## RPC17, DNA-directed RNA polymerase III subunit RPC9, Saccharomyces cerevisiae [P47076]

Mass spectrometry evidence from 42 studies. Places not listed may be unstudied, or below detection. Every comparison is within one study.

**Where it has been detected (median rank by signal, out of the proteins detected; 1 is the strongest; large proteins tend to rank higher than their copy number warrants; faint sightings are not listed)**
  cultured cells [rank 2000 of 3800 (40 studies, middle half 1400 to 2300)]

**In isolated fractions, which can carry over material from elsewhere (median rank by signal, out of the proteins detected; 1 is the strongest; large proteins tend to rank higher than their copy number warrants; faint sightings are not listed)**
  cultured cells, chromatin [rank 1000 of 4000 (1 study)]
  cultured cells, nucleus [rank 940 of 3300 (1 study)]

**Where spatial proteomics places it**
  nucleus [yeast cells]

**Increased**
  Saccharomyces cerevisiae cells | 2 h recovery vs YPE growth, wild type | 1.6× (n=3)

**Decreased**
  wild-type Saccharomyces cerevisiae cells grown in SCD medium | tunicamycin (4 h) vs untreated | 1.7× (n=4)
  chromatin fraction of alpha-factor G1-arrested Saccharomyces cerevisiae cells | Zeocin vs untreated, in wild-type cells | 1.9× (n=3)
  Saccharomyces cerevisiae cells | PAN3 deletion vs wild type | quantified only in wild type (n=4)